## Mouse distal colon in an intestinal inflammation (IBD) model: treated versus untreated [1-165 of 495]

Whole distal colon was taken from mice given a treatment that induces intestinal inflammation as a model of inflammatory bowel disease, and from untreated control mice. The study describes the treatment only as inflammation-inducing; induced colitis models typically damage the colonic epithelium, which lets microbes and plasma into the tissue and draws in immune cells.

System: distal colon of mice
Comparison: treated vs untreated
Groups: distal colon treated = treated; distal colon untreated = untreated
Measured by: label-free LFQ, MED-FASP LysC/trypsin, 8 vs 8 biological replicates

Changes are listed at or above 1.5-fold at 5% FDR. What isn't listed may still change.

Of 6018 proteins tested, 386 were higher and 109 lower in “distal colon treated” than in “distal colon untreated”.

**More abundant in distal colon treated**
Myeloperoxidase (Mpo) [P11247]: 220-fold; Protein S100-A9 (S100a9) [P31725]: 130-fold; Chitinase-like protein 3 (Chil3) [O35744]: 110-fold; Neutrophilic granule protein (Ngp) [O08692]: 100-fold; Haptoglobin (Hp) [Q61646]: 60-fold; Interferon-inducible GTPase 1 (Iigp1) [Q9QZ85]: 31-fold; Lactotransferrin (Ltf) [P08071]: 26-fold; Inter alpha-trypsin inhibitor, heavy chain 4 (Itih4) [A6X935]: 19-fold; Neutrophil gelatinase-associated lipocalin (Lcn2) [P11672]: 17-fold; Bone marrow proteoglycan (Prg2) [Q61878]: 15-fold; T-cell-specific guanine nucleotide triphosphate-binding protein 2 (Tgtp2/Tgtp1) [Q3T9E4]: 14-fold; Eosinophil cationic protein 2 (Ear2) [P97425]: 13-fold; Serum amyloid P-component (Apcs) [P12246]: 11-fold.
Ear6 protein (Ear6) [Q923L7]: 9.6-fold; Fibrinogen gamma chain (Fgg) [Q8VCM7]: 9.3-fold; Eosinophil peroxidase (Epx) [P49290]: 8.2-fold; Fibrinogen beta chain (Fgb) [Q8K0E8]: 7.8-fold; Z-DNA-binding protein 1 (Zbp1) [Q9QY24]: 7.7-fold; Fibrinogen alpha chain (Fga) [E9PV24]: 7.5-fold; Guanylate-binding protein 6 (Gbp6) [A0A0G2JDV3]: 7.1-fold; Integrin alpha-M (Itgam) [P05555]: 6.9-fold; Lysozyme C-2 (Lyz2) [P08905]: 6.6-fold; Nitric oxide synthase, inducible (Nos2) [P29477]: 6.6-fold; Leucine-rich HEV glycoprotein (Lrg1) [Q91XL1]: 6.4-fold; Serine protease inhibitor A3N (Serpina3n) [Q91WP6]: 6.2-fold; Hexokinase-3 (Hk3) [Q3TRM8]: 6-fold.
Low affinity immunoglobulin gamma Fc region receptor II (Fcgr2) [P08101]: 5.7-fold; Complement factor H (Cfh) [P06909]: 5.5-fold; Vitronectin (Vtn) [P29788]: 5.5-fold; Serum amyloid A-4 protein (Saa4) [P31532]: 5.2-fold; Dual oxidase maturation factor 2 (Duoxa2) [Q9D311]: 5.1-fold; Retinaldehyde dehydrogenase 3 (Aldh1a3) [Q9JHW9]: 4.9-fold; Collagen alpha-1(IV) chain (Col4a1) [P02463]: 4.7-fold; Heparin cofactor 2 (Serpind1) [P49182]: 4.6-fold; Ubiquitin-like protein ISG15 (Isg15) [Q64339]: 4.5-fold; Inter-alpha-trypsin inhibitor heavy chain H3 (Itih3) [Q61704]: 4.5-fold; Macrosialin (Cd68) [P31996]: 4.4-fold; Gamma-parvin (Parvg) [Q9ERD8]: 4.4-fold; Complement C4-B (C4b) [P01029]: 4.4-fold.
Complement C3 (C3) [P01027]: 4.3-fold; Polyunsaturated fatty acid lipoxygenase ALOX15 (Alox15) [P39654]: 4.2-fold; Myosin IF (Myo1f) [Q8CG29]: 4.2-fold; Immunity-related GTPase family M protein 3 (Igtp) [Q9DCE9]: 4.1-fold; Alpha-1-acid glycoprotein 1 (Orm1) [Q60590]: 4.1-fold; Apolipoprotein A-II (Apoa2) [P09813]: 4-fold; Cytochrome b-245 light chain (Cyba) [Q61462]: 3.9-fold; GTP-binding protein (Ifi47) [Q61635]: 3.9-fold; Insulin-like growth factor-binding protein 7 (Igfbp7) [Q61581]: 3.8-fold; Inter-alpha-trypsin inhibitor heavy chain H1 (Itih1) [Q61702]: 3.7-fold; Apolipoprotein A-I (Apoa1) [Q00623]: 3.7-fold; Integrin beta-2 (Itgb2) [P11835]: 3.7-fold; Complement C5 (C5) [P06684]: 3.7-fold.
Hemopexin (Hpx) [Q91X72]: 3.6-fold; Monocyte differentiation antigen CD14 (Cd14) [P10810]: 3.6-fold; Ras-related C3 botulinum toxin substrate 2 (Rac2) [Q05144]: 3.5-fold; Stress-associated endoplasmic reticulum protein 1 (Serp1/Serp2) [Q9Z1W5]: 3.5-fold; Dedicator of cytokinesis protein 2 (Dock2) [Q8C3J5]: 3.5-fold; Apolipoprotein B receptor (Apobr) [Q8VBT6]: 3.5-fold; Immunity-related GTPase family M protein 2 (Irgm2) [A0A140LIF8]: 3.5-fold; Guanylate-binding protein 7 (Gbp7) [Q91Z40]: 3.5-fold; Interferon-induced transmembrane protein 3 (Ifitm3) [Q9CQW9]: 3.4-fold; NADPH oxidase 2 (Cybb) [Q61093]: 3.3-fold; Collagen alpha-1(III) chain (Col3a1) [P08121]: 3.3-fold; Neutrophil cytosol factor 1 (Ncf1) [Q09014]: 3.3-fold; Stimulator of interferon genes protein (Sting1) [Q3TBT3]: 3.3-fold.
Collagen alpha-2(IV) chain (Col4a2) [P08122]: 3.3-fold; Bridging integrator 2 (Bin2) [D3Z6Q9]: 3.3-fold; Macrophage mannose receptor 1 (Mrc1) [Q61830]: 3.2-fold; Signal transducer and activator of transcription 1 (Stat1) [P42225]: 3.2-fold; Apolipoprotein E (Apoe) [P08226]: 3.1-fold; Dermatopontin (Dpt) [Q9QZZ6]: 3.1-fold; Plasminogen (Plg) [P20918]: 3.1-fold; Formin-like protein 1 (Fmnl1) [Q9JL26]: 3.1-fold; Prothrombin (F2) [P19221]: 3.1-fold; Fatty acid-binding protein 5 (Fabp5) [Q05816]: 3-fold; Neutrophil cytosol factor 4 (Ncf4) [P97369]: 3-fold; Sp110 nuclear body protein (Sp110) [Q8BVK9]: 3-fold.

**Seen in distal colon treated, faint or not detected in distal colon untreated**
Cathelicidin antimicrobial peptide (Camp) [P51437]: 7/8 replicates; Protein S100-A8 (S100a8) [P27005]: 8/8 replicates; Neutrophil elastase (Elane) [Q3UP87]: 8/8 replicates; Cathepsin G (Ctsg) [P28293]: 8/8 replicates; Eosinophil cationic protein 1 (Ear1) [P97426]: 8/8 replicates; Matrix metalloproteinase-9 (Mmp9) [P41245]: 8/8 replicates; Proton myo-inositol cotransporter (Slc2a13) [Q3UHK1]: 8/8 replicates; Resistin-like gamma (Retnlg) [Q8K426]: 7/8 replicates; Adhesion G protein-coupled receptor E1 (Adgre1) [Q61549]: 8/8 replicates.
Gremlin-2 (Grem2) [O88273]: 7/8 replicates; Tripartite motif-containing protein 3 (Trim3) [Q9R1R2]: 7/8 replicates.

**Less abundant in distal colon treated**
Histone H2A.J (H2aj) [Q8R1M2]: 22-fold; Pentraxin family member (Mptx1) [A0A0R4J077]: 7-fold; Regenerating islet-derived protein 4 (Reg4) [Q9D8G5]: 6.1-fold; Ornithine transcarbamylase, mitochondrial (Otc) [P11725]: 3.6-fold; Meprin A subunit alpha (Mep1a) [P28825]: 3.4-fold; Dihydropyrimidine dehydrogenase [NADP(+)] (Dpyd) [Q8CHR6]: 3.4-fold; Anoctamin-1 (Ano1) [Q8BHY3]: 3.2-fold; Claudin-15 (Cldn15) [Q9Z0S5]: 2.8-fold; Fatty acid-binding protein, intestinal (Fabp2) [P55050]: 2.8-fold; Phosphoenolpyruvate carboxykinase, cytosolic [GTP] (Pck1) [Q9Z2V4]: 2.8-fold; Guanylin (Guca2a) [P33680]: 2.5-fold; Cytidine deaminase (Cda) [P56389]: 2.5-fold; Carboxylesterase 1F (Ces1f) [Q91WU0]: 2.4-fold; Histone H2B type 2-E (H2bc21) [Q64524]: 2.4-fold; Cell growth regulator with EF hand domain protein 1 (Cgref1) [Q8R1U2]: 2.4-fold; Programmed cell death protein 4 (Pdcd4) [Q61823]: 2.3-fold; STAM-binding protein (Stambp) [Q9CQ26]: 2.2-fold; Tubulin polymerization-promoting protein (Tppp) [Q7TQD2]: 2.2-fold; Methyltransferase-like 26 (Mettl26) [Q9DCS2]: 2.2-fold; Arf-GAP with GTPase, ANK repeat and PH domain-containing protein 2 (Agap2) [Q3UHD9]: 2.1-fold; Polypeptide N-acetylgalactosaminyltransferase 10 (Galnt10) [Q6P9S7]: 2.1-fold; Alpha-N-acetylgalactosaminide alpha-2,6-sialyltransferase 2 (St6galnac2) [P70277]: 2.1-fold; Dimethylaniline monooxygenase [N-oxide-forming] 4 (Fmo4) [Q8VHG0]: 2.1-fold; Receptor expression-enhancing protein 6 (Reep6) [Q9JM62]: 2.1-fold; Phospholipid transfer protein (Pltp) [P55065]: 2-fold; Espin (Espn) [Q9ET47]: 2-fold; [Pyruvate dehydrogenase (acetyl-transferring)] kinase isozyme 2, mitochondrial (Pdk2) [Q9JK42]: 2-fold.
Calcineurin B homologous protein 2 (Chp2) [Q9D869]: 1.9-fold; Pterin-4-alpha-carbinolamine dehydratase (Pcbd1) [P61458]: 1.9-fold; Dipeptidase 1 (Dpep1) [P31428]: 1.9-fold; Glutathione S-transferase Mu 3 (Gstm3) [P19639]: 1.9-fold; Fructose-1,6-bisphosphatase 1 (Fbp1) [Q9QXD6]: 1.9-fold; Genetic suppressor element 1 (Gse1) [Q3U3C9]: 1.9-fold; Glutathione S-transferase Mu 7 (Gstm7) [Q80W21]: 1.9-fold; Gasdermin-E (Gsdme) [Q9Z2D3]: 1.8-fold; Cytochrome P450 2S1 (Cyp2s1) [Q9DBX6]: 1.8-fold; Fructose-bisphosphate aldolase B (Aldob) [Q91Y97]: 1.8-fold; Optic atrophy 3 protein homolog (Opa3) [Q505D7]: 1.8-fold; Growth factor receptor-bound protein 7 (Grb7) [Q03160]: 1.8-fold; F-box only protein 21 (Fbxo21) [Q8VDH1]: 1.8-fold; CCHC-type zinc finger nucleic acid binding protein (Cnbp) [P53996]: 1.8-fold; Secernin-3 (Scrn3) [Q3TMH2]: 1.8-fold; Glutathione S-transferase Mu 1 (Gstm1) [P10649]: 1.8-fold; Syntenin-2 (Sdcbp2) [Q99JZ0]: 1.8-fold; Cystathionine beta-synthase (Cbs) [Q91WT9]: 1.8-fold; Diamine oxidase [copper-containing] (Aoc1) [Q8JZQ5]: 1.7-fold; N-fatty-acyl-amino acid synthase/hydrolase PM20D1 (Pm20d1) [Q8C165]: 1.7-fold; Semaphorin-4G (Sema4g) [Q9WUH7]: 1.7-fold; Palmitoyl-protein thioesterase 1 (Ppt1) [O88531]: 1.7-fold; Protein cordon-bleu (Cobl) [Q5NBX1]: 1.7-fold; CMP-N-acetylneuraminate-beta-galactosamide-alpha-2,3-sialyltransferase 4 (St3gal4) [Q91Y74]: 1.7-fold; Origin recognition complex subunit 4 (Orc4) [O88708]: 1.7-fold; Sulfotransferase 2B1 (Sult2b1) [O35400]: 1.7-fold; Pyrroline-5-carboxylate reductase 1, mitochondrial (Pycr1) [Q922W5]: 1.7-fold.
Histone H2A.Z (H2az1) [P0C0S6]: 1.7-fold; RIKEN cDNA D630039A03 gene (D630039A03Rik) [Q8K0M7]: 1.7-fold; Carbonic anhydrase 9 (Ca9) [Q8VHB5]: 1.7-fold; Splicing factor 3B subunit 5 (Sf3b5) [Q923D4]: 1.7-fold; PITH domain-containing protein 1 (Pithd1) [Q8BWR2]: 1.7-fold; HIG1 domain family member 1A, mitochondrial (Higd1a) [Q9JLR9]: 1.6-fold; Small ubiquitin-related modifier 1 (Sumo1) [P63166]: 1.6-fold; Fatty-acid amide hydrolase 1 (Faah) [O08914]: 1.6-fold; UDP-glucose 6-dehydrogenase (Ugdh) [O70475]: 1.6-fold; CAR-like soluble protein (Gm1123) [Q1RME4]: 1.6-fold; RUS family member 1 (Rusf1) [Q91W34]: 1.6-fold; Proline-rich protein 15-like protein (Prr15l) [Q8JZM2]: 1.6-fold; Mitochondrial transcription rescue factor 1 (Mtres1) [Q9CQF4]: 1.6-fold; Oxaloacetate tautomerase FAHD1, mitochondrial (Fahd1) [Q8R0F8]: 1.6-fold; Serine dehydratase-like (Sdsl) [Q8R238]: 1.6-fold; Potassium voltage-gated channel subfamily KQT member 1 (Kcnq1) [P97414]: 1.6-fold; NADH dehydrogenase [ubiquinone] 1 alpha subcomplex subunit 11 (Ndufa11) [Q9D8B4]: 1.6-fold; Polypeptide N-acetylgalactosaminyltransferase 5 (Galnt5) [Q8C102]: 1.6-fold; Phenazine biosynthesis-like domain-containing protein 2 (Pbld2) [Q9CXN7]: 1.6-fold; Sialate O-acetylesterase (Siae) [P70665]: 1.6-fold; Arfaptin-2 (Arfip2) [Q8K221]: 1.6-fold; Glutathione S-transferase 3, mitochondrial (Mgst3) [Q9CPU4]: 1.6-fold; Cyclin-dependent kinase 6 (Cdk6) [Q64261]: 1.6-fold.

The rise is dominated by neutrophil proteins (myeloperoxidase, S100-A9, neutrophilic granule protein, lactotransferrin, lipocalin-2), with cathelicidin, neutrophil elastase and cathepsin G detected only in treated colon. Eosinophil proteins (Ear2, eosinophil peroxidase, Prg2), interferon-inducible GTPases and inducible nitric oxide synthase also rise, while epithelial proteins such as claudin-15, intestinal fatty acid-binding protein, guanylin and meprin A fall. Much of the change reflects immune-cell infiltration and leakage of plasma proteins such as fibrinogen and haptoglobin into inflamed tissue, rather than changes within a fixed set of cells.